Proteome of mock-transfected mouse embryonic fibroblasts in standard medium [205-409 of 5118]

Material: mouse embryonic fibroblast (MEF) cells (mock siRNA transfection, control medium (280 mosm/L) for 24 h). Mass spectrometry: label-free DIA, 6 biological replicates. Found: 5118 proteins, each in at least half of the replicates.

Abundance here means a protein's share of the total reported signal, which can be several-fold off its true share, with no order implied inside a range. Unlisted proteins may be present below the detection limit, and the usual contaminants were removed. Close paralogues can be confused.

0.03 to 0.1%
Symbol	Protein
Aars1	Alanine--tRNA ligase, cytoplasmic
Aco2	Aconitate hydratase, mitochondrial
Actbl2	Beta-actin-like protein 2
Actg2/Acta1	Actin, gamma-enteric smooth muscle
Actn1	Alpha-actinin-1
Ahcy	Adenosylhomocysteinase
Aldh18a1	Delta-1-pyrroline-5-carboxylate synthase
Anp32b	Acidic leucine-rich nuclear phosphoprotein 32 family member B
Ap2s1	AP-2 complex subunit sigma
Arf1	ADP-ribosylation factor 1
Arf4	ADP-ribosylation factor 4
Arpc4	Actin-related protein 2/3 complex subunit 4
Arpc5	Actin-related protein 2/3 complex subunit 5
Asns	Asparagine synthetase [glutamine-hydrolyzing]
Atic	Bifunctional purine biosynthesis protein ATIC
Atp1a1	Sodium/potassium-transporting ATPase subunit alpha-1
Atp1b1	Sodium/potassium-transporting ATPase subunit beta-1
Atp2a2	Sarcoplasmic/endoplasmic reticulum calcium ATPase 2
Atp5f1c	ATP synthase F(1) complex subunit gamma, mitochondrial
Atp5me	ATP synthase F(0) complex subunit e, mitochondrial
Atp5mg	ATP synthase F(0) complex subunit g, mitochondrial
Atp5pb	ATP synthase peripheral stalk subunit b, mitochondrial
Atp5po	ATP synthase peripheral stalk subunit OSCP, mitochondrial
Basp1	Brain acid soluble protein 1
Calu	Calumenin
Canx	Calnexin
Caprin1	Caprin-1
Capzb	F-actin-capping protein subunit beta
Cct5	T-complex protein 1 subunit epsilon
Cdc42	Cell division control protein 42 homolog
Cdk1	Cyclin-dependent kinase 1
Cfl1	Cofilin-1
Chchd2	Coiled-coil-helix-coiled-coil-helix domain-containing protein 2
Chmp4b	Charged multivesicular body protein 4b
Ckap4	Cytoskeleton-associated protein 4
Clic1	Chloride intracellular channel protein 1
Cltc	Clathrin heavy chain 1
Copa	Coatomer subunit alpha
Coro1c	Coronin-1C
Cox4i1	Cytochrome c oxidase subunit 4 isoform 1, mitochondrial
Cse1l	Exportin-2
Cttn	Src substrate cortactin
Cxadr	Coxsackievirus and adenovirus receptor homolog
Cyb5r3	NADH-cytochrome b5 reductase 3
Cyp51a1	Lanosterol 14-alpha demethylase
Ddx39a/Ddx39b	ATP-dependent RNA helicase DDX39A
Dhx15	ATP-dependent RNA helicase DHX15
Dhx9	ATP-dependent RNA helicase A
Dnaja2	DnaJ homolog subfamily A member 2
Edf1	Endothelial differentiation-related factor 1
Eif2s1	Eukaryotic translation initiation factor 2 subunit 1
Eif2s2	Eukaryotic translation initiation factor 2 subunit 2
Eif3e	Eukaryotic translation initiation factor 3 subunit E
Eif4a3	Eukaryotic initiation factor 4A-III
Eif4h	Eukaryotic translation initiation factor 4H
Eif6	Eukaryotic translation initiation factor 6
Elavl1	ELAV-like protein 1
Eprs1	Bifunctional glutamate/proline--tRNA ligase
Etfb	Electron transfer flavoprotein subunit beta
F11r	Junctional adhesion molecule A
Fads1	Acyl-CoA (8-3)-desaturase
Fasn	Fatty acid synthase
Fau	Ubiquitin-like FUBI-ribosomal protein eS30 fusion protein
Fbln2	Fibulin-2
Fen1	Flap endonuclease 1
Fkbp1a	Peptidyl-prolyl cis-trans isomerase FKBP1A
Fkbp4	Peptidyl-prolyl cis-trans isomerase FKBP4
Flnb	Filamin-B
Flnc	Filamin-C
Fus	RNA-binding protein FUS
Ganab	Neutral alpha-glucosidase AB
Gars1	Glycine--tRNA ligase
Gart	Trifunctional purine biosynthetic protein adenosine-3
Gdi2	Rab GDP dissociation inhibitor beta
Gls	Glutaminase kidney isoform, mitochondrial
Gnai2	Guanine nucleotide-binding protein G(i) subunit alpha-2
Gnb1/Gnb2	Guanine nucleotide-binding protein G(I)/G(S)/G(T) subunit beta-1
Grpel1	GrpE protein homolog 1, mitochondrial
Gspt1	Eukaryotic peptide chain release factor GTP-binding subunit ERF3A
Gsto1	Glutathione S-transferase omega-1
H1-2	Histone H1.2
Hdgf	Hepatoma-derived growth factor
Hdlbp	Vigilin
Hint1	Adenosine 5'-monophosphoramidase HINT1
Hnrnph1/Hnrnph2	Heterogeneous nuclear ribonucleoprotein H
Hspg2	Basement membrane-specific heparan sulfate proteoglycan core protein
Hsph1	Heat shock protein 105 kDa
Hyou1	Hypoxia up-regulated protein 1
Idh2	Isocitrate dehydrogenase [NADP], mitochondrial
Impdh2	Inosine-5'-monophosphate dehydrogenase 2
Itgb1	Integrin beta-1
Khsrp	Far upstream element-binding protein 2
Kpnb1	Importin subunit beta-1
Lamp2	Lysosome-associated membrane glycoprotein 2
Macroh2a1	Core histone macro-H2A.1
Mcm3	DNA replication licensing factor MCM3
Mcm4	DNA replication licensing factor MCM4
Mcm5	DNA replication licensing factor MCM5
Mcm7	DNA replication licensing factor MCM7
Mdh1	Malate dehydrogenase, cytoplasmic
Mif	Macrophage migration inhibitory factor
Mtap	S-methyl-5'-thioadenosine phosphorylase
Mtdh	Protein LYRIC
Mthfd1	C-1-tetrahydrofolate synthase, cytoplasmic
Myh9	Myosin-9
Myl12b	Myosin regulatory light chain 12B
Myl6	Myosin light polypeptide 6
Myo1c	Unconventional myosin-Ic
Naca	Nascent polypeptide-associated complex subunit alpha, muscle-specific form
Nasp	Nuclear autoantigenic sperm protein
Nherf1	Na(+)/H(+) exchange regulatory cofactor NHE-RF1
Nme1	Nucleoside diphosphate kinase A
Nono	Non-POU domain-containing octamer-binding protein
Nudc	Nuclear migration protein nudC
Oat	Ornithine aminotransferase, mitochondrial
P4ha1	Prolyl 4-hydroxylase subunit alpha-1
Paics	Bifunctional phosphoribosylaminoimidazole carboxylase/phosphoribosylaminoimidazole succinocarboxamide synthetase
Pcbp1	Poly(rC)-binding protein 1
Pdia4	Protein disulfide-isomerase A4
Pdia6	Protein disulfide-isomerase A6
Pgd	6-phosphogluconate dehydrogenase, decarboxylating
Phb1	Prohibitin 1
Phb2	Prohibitin-2
Plec	Plectin
Ppib	Peptidyl-prolyl cis-trans isomerase B
Ppp2r1a	Serine/threonine-protein phosphatase 2A 65 kDa regulatory subunit A alpha isoform
Prdx2	Peroxiredoxin-2
Prpf19	Pre-mRNA-processing factor 19
Prune2	Protein prune homolog 2
Psat1	Phosphoserine aminotransferase
Psip1	PC4 and SFRS1-interacting protein
Psma2	Proteasome subunit alpha type-2
Psma4	Proteasome subunit alpha type-4
Psma6	Proteasome subunit alpha type-6
Psma7	Proteasome subunit alpha type-7
Psmb4	Proteasome subunit beta type-4
Psmb6	Proteasome subunit beta type-6
Psmc1	26S proteasome regulatory subunit 4
Psmd14	26S proteasome non-ATPase regulatory subunit 14
Ptbp2	Polypyrimidine tract-binding protein 2
Ptgis	Prostacyclin synthase
Puf60	Poly(U)-binding-splicing factor PUF60
Rab11b	Ras-related protein Rab-11B
Rab6a	Ras-related protein Rab-6A
Rab7a	Ras-related protein Rab-7a
Rap1a/Rap1b	Ras-related protein Rap-1A
Rbbp4/Rbbp7	Histone-binding protein RBBP4
Rbm3	RNA-binding protein 3
Rbmxl1/Rbmx	RNA binding motif protein, X-linked-like-1
Rcc1	Regulator of chromosome condensation
Rcc2	Protein RCC2
Rpl18a	Large ribosomal subunit protein eL20
Rpl29	Large ribosomal subunit protein eL29
Rpl36a	Large ribosomal subunit protein eL42
Rpl37a	Large ribosomal subunit protein eL43
Rpl9	Large ribosomal subunit protein uL6
Rps10	Small ribosomal subunit protein eS10
Rps17	Small ribosomal subunit protein eS17
Rps21	Small ribosomal subunit protein eS21
Rps27/Rps27l	Small ribosomal subunit protein eS27
Rps29	Small ribosomal subunit protein uS14
Ruvbl1	RuvB-like 1
Sec61a1/Sec61a2	Protein transport protein Sec61 subunit alpha isoform 1
Sec61b	Protein transport protein Sec61 subunit beta
Septin7	Septin-7
Set	Protein SET
Sf3b6	Splicing factor 3B subunit 6
Slc3a2	Amino acid transporter heavy chain SLC3A2
Snrnp70	U1 small nuclear ribonucleoprotein 70 kDa
Snrpa1	U2 small nuclear ribonucleoprotein A'
Snrpd2	Small nuclear ribonucleoprotein Sm D2
Snrpd3	Small nuclear ribonucleoprotein Sm D3
Snx3	Sorting nexin-3
Srsf6	Serine/arginine-rich splicing factor 6
Srsf7	Serine/arginine-rich splicing factor 7
Ssb	Lupus La protein homolog
Ssr1	Translocon-associated protein subunit alpha
St13	Hsc70-interacting protein
Stmn1	Stathmin
Syncrip	Heterogeneous nuclear ribonucleoprotein Q
Syne3	Nesprin-3
Taldo1	Transaldolase
Tardbp	TAR DNA-binding protein 43
Tcp1	T-complex protein 1 subunit alpha
Tfrc	Transferrin receptor protein 1
Tmpo	Lamina-associated polypeptide 2, isoforms beta/delta/epsilon/gamma
Top1	DNA topoisomerase 1
Tp53	Cellular tumor antigen p53
Tpm1	Tropomyosin alpha-1 chain
Tpm3	Tropomyosin alpha-3 chain
Tubb6	Tubulin beta-6 chain
Tufm	Elongation factor Tu, mitochondrial
Txn	Thioredoxin
Txnl1	Thioredoxin-like protein 1
U2af1	Splicing factor U2AF 35 kDa subunit
Uba1	Ubiquitin-like modifier-activating enzyme 1
Uba1y/Uba1	Ubiquitin-like modifier-activating enzyme 1 Y
Ube2v1/Ube2v2	Ubiquitin-conjugating enzyme E2 variant 1
Usp14	Ubiquitin carboxyl-terminal hydrolase 14
Vars1	Valine--tRNA ligase
Vcl	Vinculin
Vdac1	Non-selective voltage-gated ion channel VDAC1
Vdac2	Non-selective voltage-gated ion channel VDAC2
Ywhag	14-3-3 protein gamma
Ywhah	14-3-3 protein eta